Term versus second-trimester human amniotic fluid extracellular vesicles (rows 1–377 of 1511)

Vesicles were isolated from amniotic fluid obtained either at second-trimester amniocentesis (about 15 to 23 weeks) or at term during planned Caesarean section before labour and membrane rupture, and the two groups were compared. Over gestation, the fetus increasingly swallows, breathes fluid and urinates into the amniotic cavity, so the organs contributing to amniotic fluid change. The second-trimester procedures were clinically indicated, after abnormal screening or ultrasound findings, whereas the term pregnancies were uncomplicated.

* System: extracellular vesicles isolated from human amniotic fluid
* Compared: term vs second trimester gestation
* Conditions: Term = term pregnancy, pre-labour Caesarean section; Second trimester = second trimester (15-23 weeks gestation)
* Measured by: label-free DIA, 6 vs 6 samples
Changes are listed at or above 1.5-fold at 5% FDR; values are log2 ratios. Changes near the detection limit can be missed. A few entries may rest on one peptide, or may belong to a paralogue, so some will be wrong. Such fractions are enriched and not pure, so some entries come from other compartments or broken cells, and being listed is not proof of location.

Of 4559 proteins tested, 753 were higher and 758 lower in “Term” than in “Second trimester”.

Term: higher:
Gene name,Protein name,Log2 fold change,Same direction in
ZG16B,Pancreatic adenocarcinoma up-regulated factor,+9.3,6/6
MUC7,Mucin-7,+9.0,6/6
LTF,Lactotransferrin,+7.4,6/6
BPIFB1,BPI fold-containing family B member 1,+7.0,6/6
NAPSA,Napsin-A,+6.6,6/6
SFTPD,Pulmonary surfactant-associated protein D,+6.4,6/6
MUC5B,Mucin-5B,+6.1,6/6
PAPPA,Pappalysin-1,+5.7,6/6
AQP5,Aquaporin-5,+5.4,6/6
COL8A1,Collagen alpha-1(VIII) chain,+5.3,6/6
HP,Haptoglobin,+5.2,6/6
BPIFB2,BPI fold-containing family B member 2,+5.1,6/6
BPIFB4,BPI fold-containing family B member 4,+4.9,6/6
CA6,Carbonic anhydrase 6,+4.9,6/6
UMOD,Uromodulin,+4.8,6/6
CRNN,Cornulin,+4.6,6/6
PAPPA2,Pappalysin-2,+4.6,6/6
BPIFA1,BPI fold-containing family A member 1,+4.4,6/6
HLA-DRA,"HLA class II histocompatibility antigen, DR alpha chain",+4.4,6/6
IGHM,Immunoglobulin heavy constant mu,+4.4,6/6
SLC34A2,Sodium-dependent phosphate transport protein 2B,+4.4,6/6
GKN2,Gastrokine-2,+4.3,6/6
ALPP,"Alkaline phosphatase, placental type",+4.3,6/6
HLA-DRB1,"HLA class II histocompatibility antigen, DRB1 beta chain",+4.2,6/6
ICAM1,Intercellular adhesion molecule 1,+4.2,6/6
CYBRD1,Plasma membrane ascorbate-dependent reductase CYBRD1,+4.2,6/6
AQP1,Aquaporin-1,+4.2,6/6
SFTPB,Pulmonary surfactant-associated protein B,+4.1,6/6
RAPGEF3,Rap guanine nucleotide exchange factor 3,+4.1,6/6
HLA-DMB,"HLA class II histocompatibility antigen, DM beta chain",+4.1,6/6
GCNT3,"Beta-1,3-galactosyl-O-glycosyl-glycoprotein beta-1,6-N-acetylglucosaminyltransferase 3",+4.0,6/6
GPRC5A,Retinoic acid-induced protein 3,+4.0,6/6
CAV1,Caveolin-1,+3.9,6/6
STEAP4,Metalloreductase STEAP4,+3.9,6/6
BLMH,Bleomycin hydrolase,+3.8,6/6
CTSG,Cathepsin G,+3.8,6/6
BPIFB3,BPI fold-containing family B member 3,+3.8,6/6
OS9,Protein OS-9,+3.8,6/6
CLCA4,Calcium-activated chloride channel regulator 4,+3.7,6/6
LPO,Lactoperoxidase,+3.7,6/6
SLC12A1,Solute carrier family 12 member 1,+3.7,6/6
AOC1,Diamine oxidase [copper-containing],+3.7,6/6
LIPF,Gastric triacylglycerol lipase,+3.7,6/6
SFRP1,Secreted frizzled-related protein 1,+3.7,6/6
ADGRF5,Adhesion G protein-coupled receptor F5,+3.6,6/6
SAA1,Serum amyloid A-1 protein,+3.6,6/6
MUC16,Mucin-16,+3.6,6/6
MUC1,Mucin-1,+3.5,6/6
MPO,Myeloperoxidase,+3.5,6/6
ABCA3,Phospholipid-transporting ATPase ABCA3,+3.5,6/6
STC2,Stanniocalcin-2,+3.5,6/6
ATP5PB,"ATP synthase peripheral stalk subunit b, mitochondrial",+3.5,4/4
MSN,Moesin,+3.5,6/6
NSMCE2,E3 SUMO-protein ligase NSE2,+3.5,5/5
PGC,Gastricsin,+3.4,6/6
IFITM3,Interferon-induced transmembrane protein 3,+3.4,6/6
PSAPL1,Proactivator polypeptide-like 1,+3.4,6/6
C4BPA,C4b-binding protein alpha chain,+3.4,6/6
H2AC4/H2AC25,Histone H2A type 1-B/E,+3.4,6/6
H2AC21,Histone H2A type 2-B,+3.4,6/6
FUT6,4-galactosyl-N-acetylglucosaminide 3-alpha-L-fucosyltransferase FUT6,+3.4,6/6
CALD1,Caldesmon,+3.3,4/4
PIGR,Polymeric immunoglobulin receptor,+3.3,6/6
EPX,Eosinophil peroxidase,+3.3,6/6
MYL9,Myosin regulatory light polypeptide 9,+3.3,6/6
IGKV2-28/IGKV2D-28,Immunoglobulin kappa variable 2-28,+3.3,6/6
LCN15,Lipocalin-15,+3.3,6/6
NDNF,Protein NDNF,+3.3,6/6
GGT5,Glutathione hydrolase 5 proenzyme,+3.2,6/6
NUCB2,Nucleobindin-2,+3.2,6/6
SHISA4,Protein shisa-4,+3.2,6/6
DERPC,Decreased expression in renal and prostate cancer protein,+3.1,6/6
TMEM59,Transmembrane protein 59,+3.1,6/6
EHD2,EH domain-containing protein 2,+3.1,6/6
CD5L,CD5 antigen-like,+3.1,6/6
SERPINA12,Serpin A12,+3.1,6/6
S100A9,Protein S100-A9,+3.0,6/6
CD44,CD44 antigen,+3.0,6/6
SLC6A14,Sodium- and chloride-dependent neutral and basic amino acid transporter B(0+),+3.0,6/6
PZP,Pregnancy zone protein,+3.0,6/6
NTN4,Netrin-4,+3.0,6/6
S100A8,Protein S100-A8,+3.0,6/6
LRP2,Low-density lipoprotein receptor-related protein 2,+3.0,6/6
CD55,Complement decay-accelerating factor,+3.0,6/6
MMP7,Matrilysin,+2.9,6/6
STX11,Syntaxin-11,+2.9,6/6
SHC1,SHC-transforming protein 1,+2.9,6/6
SPARCL1,SPARC-like protein 1,+2.9,6/6
ITIH1,Inter-alpha-trypsin inhibitor heavy chain H1,+2.9,6/6
SCGB3A2,Secretoglobin family 3A member 2,+2.8,6/6
PTN,Pleiotrophin,+2.8,6/6
S100A4,Protein S100-A4,+2.8,6/6
PDZK1IP1,PDZK1-interacting protein 1,+2.8,6/6
ELAPOR1,Endosome/lysosome-associated apoptosis and autophagy regulator 1,+2.8,6/6
AMY1B/AMY1C/AMY1A,Alpha-amylase 1B,+2.8,6/6
BACE2,Beta-secretase 2,+2.8,6/6
STOM,Stomatin,+2.8,6/6
ALPL,"Alkaline phosphatase, tissue-nonspecific isozyme",+2.8,6/6
ALDH3B1,Aldehyde dehydrogenase family 3 member B1,+2.7,6/6
STC1,Stanniocalcin-1,+2.7,6/6
TSPAN13/TSPAN31,Tetraspanin-13,+2.7,6/6
GBP6,Guanylate-binding protein 6,+2.7,6/6
TM4SF1,Transmembrane 4 L6 family member 1,+2.7,6/6
ANO1,Anoctamin-1,+2.7,6/6
SLC6A1,Sodium- and chloride-dependent GABA transporter 1,+2.7,3/3
THY1,Thy-1 membrane glycoprotein,+2.7,6/6
JCHAIN,Immunoglobulin J chain,+2.7,6/6
TMPRSS11D,Transmembrane protease serine 11D,+2.7,6/6
GPM6A,Neuronal membrane glycoprotein M6-a,+2.7,6/6
FAT2,Protocadherin Fat 2,+2.6,6/6
NPC1,NPC intracellular cholesterol transporter 1,+2.6,6/6
LY6G6C,Lymphocyte antigen 6 complex locus protein G6c,+2.6,6/6
PTPN13,Tyrosine-protein phosphatase non-receptor type 13,+2.6,6/6
MASP2,Mannan-binding lectin serine protease 2,+2.6,6/6
RHOQ,Rho-related GTP-binding protein RhoQ,+2.6,6/6
CPAMD8,C3 and PZP-like alpha-2-macroglobulin domain-containing protein 8,+2.6,6/6
APOA2,Apolipoprotein A-II,+2.6,6/6
ALAD,Delta-aminolevulinic acid dehydratase,+2.6,6/6
SLC31A1,High affinity copper uptake protein 1,+2.6,6/6
RAB31,Ras-related protein Rab-31,+2.6,6/6
YBX1,Y-box-binding protein 1,+2.6,6/6
SH3GL2,Endophilin-A1,+2.6,6/6
SH3GL3,Endophilin-A3,+2.6,6/6
CRP,C-reactive protein,+2.6,6/6
ABCG5,ATP-binding cassette sub-family G member 5,+2.5,2/2
AKR1C4,Aldo-keto reductase family 1 member C4,+2.5,5/5
DTX4,E3 ubiquitin-protein ligase DTX4,+2.5,6/6
SLCO1A2,Solute carrier organic anion transporter family member 1A2,+2.5,6/6
IGHV1-58,Immunoglobulin heavy variable 1-58,+2.5,2/2
GBP7,Guanylate-binding protein 7,+2.5,6/6
ANOS1,Anosmin-1,+2.5,6/6
SLC12A3,Solute carrier family 12 member 3,+2.5,6/6
FAM177A1,Protein FAM177A1,+2.5,6/6
MUC15,Mucin-15,+2.5,6/6
PROM2,Prominin-2,+2.5,6/6
ADGRF1,Adhesion G-protein coupled receptor F1,+2.5,6/6
S100A1,Protein S100-A1,+2.5,4/4
LYZ,Lysozyme C,+2.5,6/6
H2AC11/H2AC18/H2AC12/…,Histone H2A type 1,+2.5,6/6
LY6D,Lymphocyte antigen 6D,+2.5,6/6
CD151,CD151 antigen,+2.4,6/6
CRIP2,Cysteine-rich protein 2,+2.4,6/6
ANGPT1,Angiopoietin-1,+2.4,6/6
FLNA,Filamin-A,+2.4,6/6
CLDN18,Claudin-18,+2.4,6/6
TXNIP,Thioredoxin-interacting protein,+2.4,6/6
SHC2,SHC-transforming protein 2,+2.4,6/6
PRDX4,Peroxiredoxin-4,+2.4,6/6
PHLDA1,Pleckstrin homology-like domain family A member 1,+2.4,6/6

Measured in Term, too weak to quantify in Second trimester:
Gene,Protein name,Replicates detected
BPIFA2,BPI fold-containing family A member 2,6/6
TMEM52B,Transmembrane protein 52B,6/6
HLA-DPA1,"HLA class II histocompatibility antigen, DP alpha 1 chain",6/6
SLC39A8,Metal cation symporter ZIP8,6/6
GKN1,Gastrokine-1,6/6
LVRN,Aminopeptidase Q,5/6
SUCNR1,Succinate receptor 1,6/6
MIA3,Transport and Golgi organization protein 1 homolog,6/6
CAVIN3,Caveolae-associated protein 3,6/6
PTPN21,Tyrosine-protein phosphatase non-receptor type 21,6/6
TUB,Tubby protein homolog,5/6
MENT,Protein MENT,6/6
HHIP,Hedgehog-interacting protein,6/6
SYTL5,Synaptotagmin-like protein 5,5/6
KLHL20,Kelch-like protein 20,5/6
ST6GALNAC4,"Alpha-N-acetyl-neuraminyl-2,3-beta-galactosyl-1,3-N-acetyl-galactosaminide alpha-2,6-sialyltransferase",5/6
ARHGAP29,Rho GTPase-activating protein 29,6/6
SNAPC4,snRNA-activating protein complex subunit 4,6/6
SOS1,Son of sevenless homolog 1,5/6

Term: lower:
Symbol,Name,Log2 fold change,Same direction in
CLDN15,Claudin-15,-11.1,2/2
IGSF1,Immunoglobulin superfamily member 1,-10.1,4/4
SRRM1,Serine/arginine repetitive matrix protein 1,-9.1,2/2
SI,"Sucrase-isomaltase, intestinal",-8.1,6/6
FAM151A,Protein FAM151A,-7.8,6/6
SLC22A9,Organic anion transporter 7,-7.1,2/2
NPC1L1,NPC1-like intracellular cholesterol transporter 1,-6.8,5/5
MUC13,Mucin-13,-6.5,6/6
ITGA1,Integrin alpha-1,-6.5,6/6
MEGF9,Multiple epidermal growth factor-like domains protein 9,-6.3,2/2
CDHR5,Cadherin-related family member 5,-6.1,6/6
SCARB1,Scavenger receptor class B member 1,-6.0,6/6
SLC3A1,Amino acid transporter heavy chain SLC3A1,-5.8,5/5
ANXA13,Annexin A13,-5.7,6/6
SMIM24,Small integral membrane protein 24,-5.6,6/6
SLC16A2,Monocarboxylate transporter 8,-5.4,2/2
ACE2,Angiotensin-converting enzyme 2,-5.3,6/6
CLRN3,Clarin-3,-5.3,5/5
CEL,Bile salt-activated lipase,-5.2,6/6
PDZK1,Na(+)/H(+) exchange regulatory cofactor NHE-RF3,-5.0,6/6
MEP1A,Meprin A subunit alpha,-4.9,4/4
ANPEP,Aminopeptidase N,-4.8,6/6
XPNPEP2,Xaa-Pro aminopeptidase 2,-4.8,6/6
SLC36A1,Proton-coupled amino acid transporter 1,-4.7,2/2
CPA1,Carboxypeptidase A1,-4.7,4/4
SLC15A1,Solute carrier family 15 member 1,-4.5,6/6
FOLH1,Glutamate carboxypeptidase 2,-4.5,6/6
SLC5A6,Sodium-dependent multivitamin transporter,-4.5,3/3
AFP,Alpha-fetoprotein,-4.5,5/5
CLCA1,Calcium-activated chloride channel regulator 1,-4.5,5/6
IL1RAP,Interleukin-1 receptor accessory protein,-4.5,6/6
LGALS4,Galectin-4,-4.5,5/5
CELA3A,Chymotrypsin-like elastase family member 3A,-4.4,2/2
ACSL4,Long-chain-fatty-acid--CoA ligase 4,-4.4,6/6
CDHR2,Cadherin-related family member 2,-4.4,6/6
ANKS4B,Ankyrin repeat and SAM domain-containing protein 4B,-4.4,2/2
NAALAD2,N-acetylated-alpha-linked acidic dipeptidase 2,-4.4,6/6
BST1,ADP-ribosyl cyclase/cyclic ADP-ribose hydrolase 2,-4.4,6/6
TREH,Trehalase,-4.3,5/5
ENTPD8,Ectonucleoside triphosphate diphosphohydrolase 8,-4.3,2/2
PBLD,Phenazine biosynthesis-like domain-containing protein,-4.3,6/6
GGT1,Glutathione hydrolase 1 proenzyme,-4.3,6/6
NT5E,5'-nucleotidase,-4.2,6/6
VIL1,Villin-1,-4.2,3/3
FXYD1,Phospholemman,-4.2,3/3
CD7,T-cell antigen CD7,-4.1,2/2
LAMA2,Laminin subunit alpha-2,-4.1,6/6
GIPC2,PDZ domain-containing protein GIPC2,-4.0,5/5
SLC46A1,Proton-coupled folate transporter,-4.0,6/6
HTRA3,Serine protease HTRA3,-4.0,6/6
STS,Steryl-sulfatase,-4.0,2/2
HBZ,Hemoglobin subunit zeta,-3.9,5/5
FABP2,"Fatty acid-binding protein, intestinal",-3.9,2/2
SLC6A19,Sodium-dependent neutral amino acid transporter B(0)AT1,-3.8,6/6
COL15A1,Collagen alpha-1(XV) chain,-3.8,6/6
LAMB1,Laminin subunit beta-1,-3.8,6/6
CTSA,Lysosomal protective protein,-3.8,6/6
SLCO4C1,Solute carrier organic anion transporter family member 4C1,-3.8,6/6
COL12A1,Collagen alpha-1(XII) chain,-3.7,6/6
SPINK1,Serine protease inhibitor Kazal-type 1,-3.7,2/2
MMP23B,Matrix metalloproteinase-23,-3.6,6/6
OLFML3,Olfactomedin-like protein 3,-3.5,6/6
CLCN5,H(+)/Cl(-) exchange transporter 5,-3.5,6/6
CLDN1,Claudin-1,-3.5,6/6
HSD17B1,17-beta-hydroxysteroid dehydrogenase type 1,-3.5,2/2
GSTA1,Glutathione S-transferase A1,-3.4,6/6
SLC30A10,Calcium/manganese antiporter SLC30A10,-3.4,2/2
NIPSNAP1,Protein NipSnap homolog 1,-3.4,4/4
CEMIP,Cell migration-inducing and hyaluronan-binding protein,-3.3,6/6
SULT1A3/SULT1A4,Sulfotransferase 1A3,-3.3,6/6
CEMIP2,Cell surface hyaluronidase CEMIP2,-3.3,6/6
REEP6,Receptor expression-enhancing protein 6,-3.3,6/6
DHRS11,Dehydrogenase/reductase SDR family member 11,-3.3,5/5
ISLR,Immunoglobulin superfamily containing leucine-rich repeat protein,-3.2,6/6
PAMR1,Inactive serine protease PAMR1,-3.2,3/3
VAMP5,Vesicle-associated membrane protein 5,-3.1,2/2
ITGB1,Integrin beta-1,-3.1,6/6
SLC2A5,"Solute carrier family 2, facilitated glucose transporter member 5",-3.1,6/6
GSTA2,Glutathione S-transferase A2,-3.1,3/3
HADH,"Hydroxyacyl-coenzyme A dehydrogenase, mitochondrial",-3.1,5/5
LRRC17,Leucine-rich repeat-containing protein 17,-3.1,3/3
SRPX,Sushi repeat-containing protein SRPX,-3.0,5/5
CLDN2,Claudin-2,-3.0,6/6
SULT1B1,Sulfotransferase 1B1,-3.0,3/3
PSPH,Phosphoserine phosphatase,-3.0,5/5
PLOD2,"Procollagen-lysine,2-oxoglutarate 5-dioxygenase 2",-3.0,6/6
FABP1,"Fatty acid-binding protein, liver",-3.0,3/3
FN3K,Fructosamine-3-kinase,-3.0,6/6
WNT2,Protein Wnt-2,-3.0,2/2
APH1A,Gamma-secretase subunit APH-1A,-3.0,4/4
LIPA,Lysosomal acid lipase/cholesteryl ester hydrolase,-3.0,6/6
CASP6,Caspase-6,-2.9,5/5
APOB,Apolipoprotein B-100,-2.9,5/6
EMILIN1,EMILIN-1,-2.9,5/5
OLFML2A,Olfactomedin-like protein 2A,-2.9,6/6
DAB2,Disabled homolog 2,-2.9,4/4
PRKG2,cGMP-dependent protein kinase 2,-2.9,6/6
DCN,Decorin,-2.9,6/6
COTL1,Coactosin-like protein,-2.9,6/6
ACSL5,Long-chain-fatty-acid--CoA ligase 5,-2.9,2/2
CHSY3,Chondroitin sulfate synthase 3,-2.9,6/6
ADGRL2,Adhesion G protein-coupled receptor L2,-2.9,6/6
TTC38,Tetratricopeptide repeat protein 38,-2.9,6/6
MFAP2,Microfibrillar-associated protein 2,-2.9,5/5
OAT,"Ornithine aminotransferase, mitochondrial",-2.8,6/6
APOF,Apolipoprotein F,-2.8,6/6
PAEP,Glycodelin,-2.8,6/6
SLC23A1,Solute carrier family 23 member 1,-2.8,6/6
ACY1,Aminoacylase-1,-2.8,6/6
IREB2,Iron-responsive element-binding protein 2,-2.8,3/3
PRKD2,Serine/threonine-protein kinase D2,-2.8,2/2
TSPAN8,Tetraspanin-8,-2.8,6/6
RENBP,N-acylglucosamine 2-epimerase,-2.7,3/3
SLC5A1,Sodium/glucose cotransporter 1,-2.7,6/6
ACO1,Cytoplasmic aconitate hydratase,-2.7,6/6
CPA2,Carboxypeptidase A2,-2.7,2/2
CTRC,Chymotrypsin-C,-2.7,4/5
MAN1A1,"Mannosyl-oligosaccharide 1,2-alpha-mannosidase IA",-2.7,6/6
GK,Glycerol kinase,-2.7,6/6
MNAT1,CDK-activating kinase assembly factor MAT1,-2.7,5/5
NID2,Nidogen-2,-2.7,6/6
ADA2,Adenosine deaminase 2,-2.6,3/3
LACTB2,Endoribonuclease LACTB2,-2.6,4/4
MEST,Mesoderm-specific transcript homolog protein,-2.6,6/6
EXT1,Exostosin-1,-2.6,6/6
MFAP4,Microfibril-associated glycoprotein 4,-2.6,6/6
CMTM7,CKLF-like MARVEL transmembrane domain-containing protein 7,-2.6,4/4
DDC,Aromatic-L-amino-acid decarboxylase,-2.6,5/6
LAMC1,Laminin subunit gamma-1,-2.6,6/6
B3GNT8,"UDP-GlcNAc:betaGal beta-1,3-N-acetylglucosaminyltransferase 8",-2.6,6/6
GALM,Galactose mutarotase,-2.6,6/6
MOXD1,DBH-like monooxygenase protein 1,-2.5,6/6
ENPP7,Ectonucleotide pyrophosphatase/phosphodiesterase family member 7,-2.5,6/6
TKFC,Triokinase/FMN cyclase,-2.5,6/6
STT3B,Dolichyl-diphosphooligosaccharide--protein glycosyltransferase subunit STT3B,-2.5,2/2
MXRA5,Matrix-remodeling-associated protein 5,-2.5,6/6
GDF6,Growth/differentiation factor 6,-2.5,6/6
EPHX2,Bifunctional epoxide hydrolase 2,-2.5,6/6
MME,Neprilysin,-2.5,6/6
CA1,Carbonic anhydrase 1,-2.5,6/6
SLC22A5,Organic cation/carnitine transporter 2,-2.5,6/6
BAIAP2L1,BAR/IMD domain-containing adapter protein 2-like 1,-2.5,6/6
SMIM1,Small integral membrane protein 1,-2.5,6/6
FETUB,Fetuin-B,-2.4,6/6
MYO15B,Unconventional myosin-XVB,-2.4,4/4
LY96,Lymphocyte antigen 96,-2.4,2/2
TGFBI,Transforming growth factor-beta-induced protein ig-h3,-2.4,6/6
TMEM92,Transmembrane protein 92,-2.4,4/4
SLC5A12,Sodium-coupled monocarboxylate transporter 2,-2.4,6/6
ENPEP,Glutamyl aminopeptidase,-2.4,6/6

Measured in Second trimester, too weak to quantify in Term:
Symbol,Description,Replicates detected
RBP2,Retinol-binding protein 2,6/6
TM4SF20,Transmembrane 4 L6 family member 20,6/6
ASAH2,Neutral ceramidase,6/6
REG4,Regenerating islet-derived protein 4,6/6
ADGRG7,Adhesion G-protein coupled receptor G7,6/6
UNC93A,Protein unc-93 homolog A,6/6
SERPINI2,Serpin I2,6/6
SLC17A2,Sodium-dependent phosphate transport protein 3,6/6
SULT1E1,Sulfotransferase 1E1,6/6
IL18R1,Interleukin-18 receptor 1,6/6
NUDT12,NAD-capped RNA hydrolase NUDT12,6/6
GRM2,Metabotropic glutamate receptor 2,6/6
CA14,Carbonic anhydrase 14,5/6
SAT2,Thialysine N-epsilon-acetyltransferase,5/6
GLTPD2,Glycolipid transfer protein domain-containing protein 2,6/6
NLRP6,"NACHT, LRR and PYD domains-containing protein 6",6/6
CELA3B,Chymotrypsin-like elastase family member 3B,6/6
ZNFX1,NFX1-type zinc finger-containing protein 1,6/6
LIPC,Hepatic triacylglycerol lipase,6/6
RTN4RL2,Reticulon-4 receptor-like 2,6/6
ELFN1,Protein ELFN1,5/6
GPA33,Cell surface A33 antigen,6/6
UNC5CL,UNC5C-like protein,6/6
ABCB5,ATP-binding cassette sub-family B member 5,5/6
P2RX1,P2X purinoceptor 1,6/6
PHOSPHO1,Phosphoethanolamine/phosphocholine phosphatase,6/6
ITGAL,Integrin alpha-L,6/6
C2orf72,Uncharacterized protein C2orf72,6/6
FABP6,Gastrotropin,5/6
ADCY3,Adenylate cyclase type 3,6/6
CHRNE,Acetylcholine receptor subunit epsilon,6/6
SCUBE3,"Signal peptide, CUB and EGF-like domain-containing protein 3",5/6
MICAL3,[F-actin]-monooxygenase MICAL3,6/6
ADAMTS12,A disintegrin and metalloproteinase with thrombospondin motifs 12,5/6
CRHBP,Corticotropin-releasing factor-binding protein,6/6
LRRC75A,Leucine-rich repeat-containing protein 75A,6/6
REG1A,Lithostathine-1-alpha,5/6
GBA3,Cytosolic beta-glucosidase,5/6
PLXNC1,Plexin-C1,5/6
SLCO2B1,Solute carrier organic anion transporter family member 2B1,5/6
CDH17,Cadherin-17,6/6
MALRD1,MAM and LDL-receptor class A domain-containing protein 1,5/6
RAB11FIP3,Rab11 family-interacting protein 3,5/6
SLC17A1,Sodium-dependent phosphate transport protein 1,6/6
APOBEC2,C->U-editing enzyme APOBEC-2,6/6
LRRC19,Leucine-rich repeat-containing protein 19,6/6
LTBP4,Latent-transforming growth factor beta-binding protein 4,6/6
NEDD4,E3 ubiquitin-protein ligase NEDD4,5/6
PRSS35,Inactive serine protease 35,6/6
TMT1B,Thiol S-methyltransferase TMT1B,5/6
HAAO,"3-hydroxyanthranilate 3,4-dioxygenase",6/6
SLC29A4,Equilibrative nucleoside transporter 4,5/6
FGGY,FGGY carbohydrate kinase domain-containing protein,6/6
COL9A1,Collagen alpha-1(IX) chain,6/6
SNX30,Sorting nexin-30,6/6
SEMA6D,Semaphorin-6D,6/6
SLC5A11,Sodium/myo-inositol cotransporter 2,6/6
BDH1,"D-beta-hydroxybutyrate dehydrogenase, mitochondrial",6/6
CXCL14,C-X-C motif chemokine 14,6/6

Higher at term are salivary and airway proteins such as mucin-7, ZG16B and the BPIF family, lung surfactant proteins SFTPD and SFTPB with napsin A, and the gastric proteins gastrokine-1 and -2, in keeping with mature fetal breathing and swallowing. Lower at term are small-intestinal brush-border enzymes and transporters like sucrase-isomaltase, meprin A, aminopeptidase N and SLC15A1, together with alpha-fetoprotein, which matches the known decline of intestinal material and AFP in amniotic fluid after mid-gestation. The groups also differ in how the fluid was collected and in clinical indication, not only in gestational age.